UV-crosslinked polyA+ RNA interactome capture in Drosophila S2 cells

Drosophila S2 cells were irradiated with 254 nm UV light, which forms covalent bonds only where protein and RNA are in direct contact. PolyA+ RNA was then pulled down on oligo-dT beads under stringent washes, and the co-purified proteins were identified by mass spectrometry. Cells that were not irradiated went through the same capture as a background control, so proteins enriched with UV are candidate direct mRNA-binding proteins.

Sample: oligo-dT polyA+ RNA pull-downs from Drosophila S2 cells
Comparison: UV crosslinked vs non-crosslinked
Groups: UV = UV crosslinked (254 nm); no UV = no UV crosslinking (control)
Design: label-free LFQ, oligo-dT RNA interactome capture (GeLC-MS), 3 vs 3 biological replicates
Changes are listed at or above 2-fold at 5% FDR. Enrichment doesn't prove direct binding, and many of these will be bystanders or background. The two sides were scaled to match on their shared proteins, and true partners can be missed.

Of 1059 proteins compared, 332 were enriched.

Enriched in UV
symbol,name,fold change,q
salsa,RNA helicase aquarius,160-fold,4e-05
LSm1,U6 snRNA-associated Sm-like protein LSm1,110-fold,9e-05
Rhau,RNA helicase,110-fold,1e-05
Bin1,Histone deacetylase complex subunit SAP18,98-fold,1e-05
Heatr1,HEAT repeat-containing protein 1 homolog,87-fold,4e-05
Sf3b1,Splicing factor 3B subunit 1,70-fold,1e-05
Noc1,Nucleolar complex protein 1,67-fold,3e-05
CG31367,"Uncharacterized protein, isoform C",58-fold,9e-05
snama,"Something that sticks like glue, isoform A",44-fold,0.0003
Dmel\CG5116,FI04601p,40-fold,9e-05
Dmel\CG2186,"Uncharacterized protein, isoform A",37-fold,0.0001
Tnpo,Transportin-1,34-fold,0.0001
Pitslre,Serine/threonine-protein kinase PITSLRE,30-fold,0.0003
Cbp80,Nuclear cap-binding protein subunit 1,30-fold,0.0005
noi,Splicing factor 3A subunit 3,29-fold,0.0003
Xe7,"Xe7, isoform D",26-fold,0.0001
Ythdc1,YTH domain-containing protein 1,24-fold,4e-05
Cnot4,CCR4-NOT transcription complex subunit 4,23-fold,9e-05
Prp5,Probable ATP-dependent RNA helicase DDX46,23-fold,7e-05
msk,D-Importin 7/RanBP7,22-fold,0.003
waw,"Translation factor waclaw, mitochondrial",22-fold,0.0005
mRpL13,Large ribosomal subunit protein uL13m,21-fold,0.006
Dmel\CG46385,polynucleotide adenylyltransferase,21-fold,0.0009
Dmel\CG8915,FI18001p1,20-fold,0.0001
MetRS-m,"Methionine--tRNA ligase, mitochondrial",19-fold,0.0001
Mtr4,RNA helicase,19-fold,0.0002
Noc3,Nucleolar complex protein 3,19-fold,0.0003
CG9890,Zinc finger protein 277,18-fold,0.0002
PAN3,PAN2-PAN3 deadenylation complex subunit PAN3,18-fold,0.0007
piwi,Protein piwi,18-fold,0.0001
nonA-l,Protein no-on-transient A,18-fold,0.0009
pea,ATP-dependent RNA helicase DHX8,18-fold,0.0004
Ars2,Serrate RNA effector molecule homolog,17-fold,0.001
SNRPG,Probable small nuclear ribonucleoprotein G,16-fold,0.0009
stc,Protein shuttle craft,16-fold,0.0003
BcDNA:RE27552,RE27552p,16-fold,0.007
Wdr33,LD24014p,16-fold,0.0008
Dmel\CG4887,FI21118p1,15-fold,0.0003
CG11583,Ribosome biogenesis protein BRX1 homolog,15-fold,0.0001
Alsin2,Putative RNA-binding protein Alsin2,15-fold,0.007
Cyfip,Cytoplasmic FMR1-interacting protein,15-fold,0.0005
Klp61F,Kinesin-like protein Klp61F,15-fold,0.0002
Dmel\CG3335,RRM domain-containing protein,15-fold,0.0002
Rat1,5'-3' exoribonuclease 2 homolog,14-fold,0.0003
mRpL22,Large ribosomal subunit protein uL22m,14-fold,0.0009
U3-55K,LD17611p,14-fold,0.0007
CG9776,Zinc finger matrin-type protein CG9776,14-fold,0.0003
BicD,Protein bicaudal D,14-fold,0.001
Dmel\CG12499,Nucleolar pre-ribosomal-associated protein 1,14-fold,0.0006
trsn,Translin,14-fold,0.02
cactin,Splicing factor Cactin,13-fold,0.005
Cpsf6,Cleavage and polyadenylation specificity factor subunit 6,13-fold,0.0002
Nnp-1,Ribosomal RNA processing protein 1 homolog,12-fold,0.002
Rcd-1,CCR4-NOT transcription complex subunit 9,12-fold,0.0007
mRpL35,Large ribosomal subunit protein bL35m,12-fold,0.005
mRpS31,Small ribosomal subunit protein mS31,12-fold,0.0003
Lrpprc2,EG:BACN32G11.3 protein,12-fold,0.001
SLIRP1,GEO13361p1,12-fold,0.001
Khc,Kinesin heavy chain,12-fold,0.0009
Upf3,FI21285p1,12-fold,0.01
Dmel\CG1677,FI03239p,11-fold,0.001
HDAC4,Histone deacetylase,11-fold,0.008
mago,Protein mago nashi,11-fold,0.001
nop5,Nucleolar protein 58,11-fold,0.0002
mRpL23,Large ribosomal subunit protein uL23m,11-fold,0.0005
eIF1A,Eukaryotic translation initiation factor 4C,11-fold,0.0009
bol,Protein boule,11-fold,0.0005
l(2)05287,FI12406p,11-fold,0.008
eIF3f1,Eukaryotic translation initiation factor 3 subunit F-1,11-fold,0.003
Dmel\CG2124,CG2124,10-fold,0.001
SF1,Branchpoint-bridging protein,10-fold,0.0003
Lk6,non-specific serine/threonine protein kinase,10-fold,0.0005
Caper,"Caper, isoform A",10-fold,0.0003
aub,Protein aubergine,10-fold,0.002
RPA1,Replication protein A 70 kDa DNA-binding subunit,10-fold,0.0008
Dmel\CG1703,ATP-binding cassette sub-family F member 1,9.9-fold,0.0003
Polr1B,DNA-directed RNA polymerase I subunit RPA2,9.8-fold,0.001
Edc3,Enhancer of mRNA-decapping protein 3,9.7-fold,0.0007
CG3857,Protein SMG9,9.7-fold,0.002
mRpL20,Large ribosomal subunit protein bL20m,9.6-fold,0.0009
PAN2,PAN2-PAN3 deadenylation complex catalytic subunit PAN2,9.5-fold,0.002
Ns2,Nucleolar GTP-binding protein 2,9.3-fold,0.001
RnpS1,LD23870p,9.3-fold,0.0002
anon-WO0118547.91,SD04973p,9.3-fold,0.001
g,AP-3 complex subunit delta,9.2-fold,0.001
EG:63B12.11,GEO02601p1,9.2-fold,0.0006
mEFG1,"Elongation factor G, mitochondrial",8.9-fold,0.002
Dmel\CG4611,RE45108p,8.8-fold,0.0003
pit,Probable ATP-dependent RNA helicase pitchoune,8.7-fold,0.0009
dRbm7,RRM domain-containing protein,8.5-fold,0.005
Rrp6,Exosome complex component 10 homolog,8.5-fold,0.0007
Pus7,Pseudouridylate synthase 7 homolog,8.4-fold,0.0003
eIF2A,Eukaryotic translation initiation factor 2A,8.3-fold,0.0003
fs(1)K10,DNA-binding protein K10,8.2-fold,0.006
RalGPS,LD24677p,8.2-fold,0.001
Gyf,GIGYF family protein Gyf,8.1-fold,0.0008
Incenp,"Inner centromere protein, isoform A",8-fold,0.0007
Nop56,Nucleolar protein 56,7.9-fold,0.0003
Sbp2,GH01354p,7.8-fold,0.005
Cdk12,Cyclin-dependent kinase 12,7.8-fold,0.03
l(2)k09913,"Lethal (2) k09913, isoform G",7.8-fold,0.001
scny,Ubiquitin carboxyl-terminal hydrolase 36,7.8-fold,0.0008
tsu,RNA-binding protein 8A,7.8-fold,0.004
Ptcd3,Small ribosomal subunit protein mS39,7.7-fold,0.0006
Dmel\CG1582,Putative ATP-dependent RNA helicase DHX57,7.6-fold,0.0005
Nup205,Nuclear pore complex protein Nup205,7.5-fold,0.0009
Cpsf5,Cleavage and polyadenylation specificity factor subunit 5,7.5-fold,0.002
Irp-1B,Cytoplasmic aconitate hydratase,7.4-fold,0.002
Ank,"Ankyrin, isoform B",7.3-fold,0.008
mRpS7,Small ribosomal subunit protein uS7m,7.1-fold,0.02
SMC2,Structural maintenance of chromosomes protein,7.1-fold,0.001
Spx,Splicing factor 3B subunit 4,7.1-fold,0.003
mRpS25,Small ribosomal subunit protein mS25,7-fold,0.0008
Dmel\CG11360,LD09246p1,7-fold,0.002
emb,Exportin-1,7-fold,0.003
sle,Protein slender lobes,6.9-fold,0.006
Dhx15,ATP-dependent RNA helicase DHX15 homolog,6.9-fold,0.0008
Rb97D,"Ribonuclear protein at 97D, isoform D",6.8-fold,0.001
Tao,Serine/threonine-protein kinase Tao,6.8-fold,0.005
Srp72,Signal recognition particle subunit SRP72,6.8-fold,0.004
Non1,Nucleolar GTP-binding protein 1,6.7-fold,0.002
Ran,GTP-binding nuclear protein Ran,6.6-fold,0.003
mRpL33,Large ribosomal subunit protein bL33m,6.6-fold,0.0007
hfp,Poly(U)-binding-splicing factor hfp,6.5-fold,0.0004
Mybbp1A,Myb-binding protein 1A,6.4-fold,0.0005
Dmel\CG3198,RH42690p,6.4-fold,0.002
cg7879,FI22004p1,6.3-fold,0.01
Dmel\CG7275,DDB1- and CUL4-associated factor 13,6.3-fold,0.001
gw,Protein Gawky,6.2-fold,0.0003
Sf3a1,Splicing factor 3A subunit 1,6.2-fold,0.0008
Irp-1A,Cytoplasmic aconitate hydratase,6.1-fold,0.005
Srrm234,"Serine-arginine repetitive matrix 2/3/4, isoform F",5.9-fold,0.001
Not3,CCR4-NOT transcription complex subunit 3,5.8-fold,0.003
Rs1,RNA helicase,5.8-fold,0.005
tho2,THO complex subunit 2,5.7-fold,0.001
Moca-cyp,peptidylprolyl isomerase,5.7-fold,0.0007
CG13096,Ribosomal L1 domain-containing protein CG13096,5.7-fold,0.002
Dmel\CG16812,LD36945p,5.7-fold,0.02
Isha,LD44216p,5.6-fold,0.005
Brr2,U5 small nuclear ribonucleoprotein 200 kDa helicase,5.6-fold,0.03
spen,Protein split ends,5.6-fold,0.02
Dmel\CG2260,LD41718p,5.5-fold,0.004
Dmel\CG2247,"Uncharacterized protein, isoform D",5.4-fold,0.004
Nop60B,H/ACA ribonucleoprotein complex subunit 4,5.4-fold,0.001
twin,poly(A)-specific ribonuclease,5.4-fold,0.01
Sec63,RE14391p,5.3-fold,0.004
Dmel\CG13126,RE01590p,5.3-fold,0.004
CG31879,LD45607p,5.1-fold,0.03
RpS24,40S ribosomal protein S24,5-fold,0.02
und,Methionine aminopeptidase 2,5-fold,0.007
RtcB,RNA-splicing ligase RtcB homolog,5-fold,0.01
Unr,RNA-binding protein Unr,5-fold,0.0009
Sf3b6,Splicing factor 3B subunit 6,4.9-fold,0.01
pcm,5-3 exoribonuclease 1,4.9-fold,0.004
cass,Apoptosis inhibitor 5 homolog,4.9-fold,0.002
Zasp52,PDZ and LIM domain protein Zasp,4.9-fold,0.007
RasGAP1,GTPase-activating protein,4.9-fold,0.009
Dmel\CG7139,Smr domain-containing protein,4.8-fold,0.02
Psi,LD35640p,4.8-fold,0.0006
Dmel\CG13850,GH07286p,4.8-fold,0.001
Spt6,Transcription elongation factor SPT6,4.7-fold,0.002
CG1785,Ribosome biogenesis protein NOP53,4.7-fold,0.01
roq,RING-type E3 ubiquitin transferase,4.7-fold,0.001
CG11837,Probable dimethyladenosine transferase,4.7-fold,0.01
vir,Protein virilizer,4.6-fold,0.001
Rbp1,RNA-binding protein 1,4.6-fold,0.05
Pdi,Protein disulfide-isomerase,4.6-fold,0.02
CG2691,RRP12-like protein,4.6-fold,0.002
Mgtor,Nucleoprotein TPR,4.6-fold,0.03
Prp4k,Serine/threonine-protein kinase PRP4 homolog,4.5-fold,0.01
Patronin,Patronin,4.5-fold,0.002
RpS28b,Small ribosomal subunit protein eS28,4.5-fold,0.05
ncd,Protein claret segregational,4.5-fold,0.005
mldr,Mitochondrial ribonuclease P catalytic subunit,4.5-fold,0.005
Dmel\CG17168,RE68879p,4.4-fold,0.02
mtTFB1,"Dimethyladenosine transferase 1, mitochondrial",4.4-fold,0.03
Atx2,Ataxin-2 homolog,4.4-fold,0.01
mRpL17,Large ribosomal subunit protein bL17m,4.4-fold,0.003
Suv3,"ATP-dependent RNA helicase SUV3 homolog, mitochondrial",4.4-fold,0.02
Mat89Ba,Nucleolar protein 6,4.3-fold,0.007
CG5033,Ribosome biogenesis protein BOP1 homolog,4.3-fold,0.005
Ns4,Guanine nucleotide-binding protein-like 1,4.3-fold,0.009
brat,Protein brain tumor,4.2-fold,0.008
Smg6,GH14566p,4.1-fold,0.005
BoYb,Putative ATP-dependent RNA helicase BoYb,4.1-fold,0.02
Nap1,LD21576p,4.1-fold,0.02
nito,RNA-binding protein spenito,4.1-fold,0.0009
AspRS-m,"Aspartyl-tRNA synthetase, mitochondrial, isoform A",4.1-fold,0.0009
mRpS23,Small ribosomal subunit protein mS23,4.1-fold,0.03
tut,Protein tumorous testis,4-fold,0.03
mxt,Eukaryotic translation initiation factor 4E-binding protein Mextli,4-fold,0.02
Dmel\CG9799,LD47749p,4-fold,0.01
Pep,Zinc finger protein on ecdysone puffs,3.9-fold,0.001
Noc2,Nucleolar complex protein 2,3.9-fold,0.02
CG4622,Zinc finger CCHC domain-containing protein 8 homolog,3.9-fold,0.02
enc,Protein encore,3.9-fold,0.006
His1,Histone H1,3.9-fold,0.03
Pen,Importin subunit alpha,3.9-fold,0.009
CG5477,GH01011p,3.8-fold,0.004
Dbp21E2,DEAD box protein 21E2,3.8-fold,0.002
Dmel\CG4554,Uncharacterized protein,3.8-fold,0.03
Clamp,Transcription factor Clamp,3.8-fold,0.03
Mys45A,Protein SDA1 homolog,3.7-fold,0.005
Dmel\CG12325,LD10780p,3.5-fold,0.02
alpha-Est8,Carboxylic ester hydrolase,3.5-fold,0.009
rswl,Mitochondrial ribonuclease P protein 1 homolog,3.5-fold,0.02
mRpS9,Small ribosomal subunit protein uS9m,3.5-fold,0.009
Hipk,non-specific serine/threonine protein kinase,3.5-fold,0.03
anon-WO0118547.80,FI21342p1,3.5-fold,0.02
DIP1,"DISCO interacting protein 1, isoform D",3.4-fold,0.04
rig,Gem-associated protein 5,3.4-fold,0.003
Dmel\CG18259,FI13061p,3.4-fold,0.002
mRpS6,Small ribosomal subunit protein bS6m,3.3-fold,0.02
mRpL21,Large ribosomal subunit protein bL21m,3.3-fold,0.04
bsf,"Leucine-rich PPR motif-containing protein, mitochondrial",3.3-fold,0.003
CG3107,"Presequence protease, mitochondrial",3.3-fold,0.03
Dp1,"Dodeca-satellite-binding protein 1, isoform A",3.3-fold,0.003
mRpL24,Large ribosomal subunit protein uL24m,3.2-fold,0.03
fs(1)Yb,RNA helicase,3.2-fold,0.004
CG8635,Zinc finger CCCH domain-containing protein 15 homolog,3.2-fold,0.03
peng,Protein penguin,3.2-fold,0.05
Secp43,tRNA selenocysteine-associated protein 1,3.2-fold,0.008
mRpS30,GH05406p,3.2-fold,0.009
Tudor-SN,Staphylococcal nuclease domain-containing protein 1,3.1-fold,0.004
Fmr1,"Fragile X messenger ribonucleoprotein 1, isoform G",3.1-fold,0.002
Rrp5,rRNA biogenesis protein RRP5,3.1-fold,0.006
Hsc70-3,Endoplasmic reticulum chaperone BiP,3-fold,0.02
Ns3,Large subunit GTPase 1 homolog,3-fold,0.01
eRF1,Eukaryotic peptide chain release factor subunit 1,3-fold,0.04
shi,Dynamin,3-fold,0.04
wcd,U3 small nucleolar RNA-associated protein 18 homolog,2.9-fold,0.02
mRpL11,Large ribosomal subunit protein uL11m,2.9-fold,0.03
Dmel\CG9281,ATP-binding cassette sub-family F member 2,2.9-fold,0.007
LD24471,LD24471p,2.8-fold,0.03
Dmel\CG3071,U3 small nucleolar RNA-associated protein 15 homolog,2.8-fold,0.05
eIF3a,Eukaryotic translation initiation factor 3 subunit A,2.8-fold,0.01
mRpL51,Large ribosomal subunit protein mL51,2.8-fold,0.03
mRpS10,Small ribosomal subunit protein uS10m,2.7-fold,0.03
armi,Probable RNA helicase armi,2.7-fold,0.02
Capr,Caprin homolog,2.7-fold,0.006
Patr-1,"Protein associated with topo II related - 1, isoform A",2.7-fold,0.02
4E-T,Eukaryotic translation initiation factor 4E transporter,2.6-fold,0.01
l(3)07882,Nucleolar protein 14 homolog,2.6-fold,0.02
nonA,Protein no-on-transient A,2.6-fold,0.02
mRpS29,Small ribosomal subunit protein mS29,2.6-fold,0.01
glo,AT27789p,2.5-fold,0.05
mRpL37,Large ribosomal subunit protein mL37,2.5-fold,0.03
CG5641,Interleukin enhancer-binding factor 2 homolog,2.5-fold,0.03
ssx,Protein sex-lethal,2.4-fold,0.02
heph,"Hephaestus, isoform B",2.4-fold,0.03
LIMK1,LIM domain kinase 1,2.4-fold,0.04
mei-P26,Protein meiotic P26,2.4-fold,0.05
lig,Protein lingerer,2.4-fold,0.02
eIF3c,Eukaryotic translation initiation factor 3 subunit C,2.3-fold,0.01
CG17465,LD18032p,2.2-fold,0.04
cg12129,LD21545p,2.2-fold,0.03
mRpS16,Small ribosomal subunit protein bS16m,2.2-fold,0.03
AGO2,Protein argonaute-2,2.2-fold,0.02
bel,ATP-dependent RNA helicase bel,2.2-fold,0.03
CG9561,SD20656p,2.1-fold,0.04
AGO1,Protein argonaute,2.1-fold,0.05
pum,Maternal protein pumilio,2.1-fold,0.03
mRpS18A,Large ribosomal subunit protein mL66,2-fold,0.02

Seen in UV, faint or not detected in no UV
gene,protein,replicates detected
Dmel\CG4198,"Uncharacterized protein, isoform B",3/3
Ddx1,ATP-dependent RNA helicase Ddx1,3/3
cg9346,U2 snRNP-associated SURP motif-containing protein,3/3
CDC40,Pre-mRNA-processing factor 17,3/3
CG6621,Tetratricopeptide repeat protein 14 homolog,3/3
dre4,FACT complex subunit spt16,3/3
srl,FI18188p1,3/3
crn,Protein crooked neck,3/3
Prp39,Pre-mRNA-processing factor 39,3/3
Sec23,Protein transport protein SEC23,3/3
Dmel\CG12099,E3 ubiquitin-protein ligase RNF10,3/3
mIF2,FI21480p1,3/3
Dmel\CG4896,"Uncharacterized protein, isoform K",3/3
Dmel\CG4849,116 kDa U5 small nuclear ribonucleoprotein component,3/3
CstF64,Cleavage stimulation factor 64 kD subunit,3/3
Cdc5,"Cell division cycle 5, isoform A",3/3
Past1,"Achaete scute target 1, isoform B",3/3
spn-E,Probable ATP-dependent RNA helicase spindle-E,3/3
CG9004,Nucleolar MIF4G domain-containing protein 1 homolog,3/3
Alg-2,Programmed cell death protein 6,3/3
Dmel\CG11679,GM02445p,3/3
tst,LD23303p,3/3
e(r),Protein enhancer of rudimentary,3/3
CG5645,Protein KRI1 homolog,3/3
Dmel\CG8064,GH01043p,3/3
Dmel\CG10418,U6 snRNA-associated Sm-like protein LSm2,3/3
su(sable),Protein suppressor of sable,3/3
mRpL42,Large ribosomal subunit protein mL42,3/3
Elp1,Elongator complex protein 1,3/3
Ppil4,Peptidyl-prolyl cis-trans isomerase,3/3
mib2,RING-type E3 ubiquitin transferase,3/3
lt,Vacuolar protein sorting-associated protein 41 homolog,3/3
Pi3K68D,LD28067p,3/3
mRpL54,Large ribosomal subunit protein mL54,3/3
eIF3m,Eukaryotic translation initiation factor 3 subunit M,3/3
Dmel\CG8060,BTB domain-containing protein,3/3
Dmel\CG6686,RE11167p,3/3
Marf,Transmembrane GTPase Marf,3/3
Sik3,non-specific serine/threonine protein kinase,3/3
Ack,Activated Cdc42 kinase Ack,3/3
Prp38,Pre-mRNA-splicing factor 38,3/3
CG6729,Nonsense-mediated mRNA decay factor SMG8,3/3
CG2909,ADP-ribosylarginine hydrolase CG2909,3/3
Glys,Glycogen [starch] synthase,3/3
LD45253,GEO11246p1,3/3
Blm,RecQ-like DNA helicase Blm,3/3
Snup,Snurportin-1,3/3
Dmel\CG16903,LD24704p,3/3
CG12167,"Uncharacterized protein, isoform B",3/3
papi,Tudor and KH domain-containing protein homolog,3/3
Sr-CI,SR-CI,3/3
Regnase-1,LD08718p,3/3
loqs,Protein Loquacious,3/3
fl(2)d,Pre-mRNA-splicing regulator female-lethal(2)D,3/3
Akap200,A-kinase anchor protein 200,3/3
Dmel\CG15160,FI24106p1,3/3
mRpS22,GH07821p,3/3
jub,LIM domain-containing protein jub,3/3
Dmel\CG12075,LP09875p,3/3
Aats-lys,Lysine--tRNA ligase,3/3
raptor,"Raptor, isoform B",3/3
Pax,"Paxillin, isoform B",3/3
Cdc14,"Cell division cycle 14, isoform E",3/3
Rnmt,mRNA cap guanine-N(7) methyltransferase,3/3
Glos/Gem4b,Gem-associated protein 4a,3/3
ath,ATP-dependent RNA helicase DHX33,3/3
l(3)72Dn,FI05332p,3/3
tws,Protein phosphatase PP2A 55 kDa regulatory subunit,3/3
l(3)neo7,U6 snRNA-associated Sm-like protein LSm8,3/3

The enriched proteins are dominated by RNA-processing machinery: spliceosome components such as Sf3b1, Splicing factor 3A subunit 3, Prp5 (DDX46), crooked neck and Prp39, RNA helicases including aquarius, Rhau, Mtr4 and Ddx1, and nucleolar ribosome-biogenesis factors such as Noc1, Noc3 and Heatr1. Nuclear cap-binding protein Cbp80 and the YTH-domain m6A reader Ythdc1 also appear. Proteins marked as found only with UV were not detected in the non-irradiated control, so their fold is undefined rather than infinite.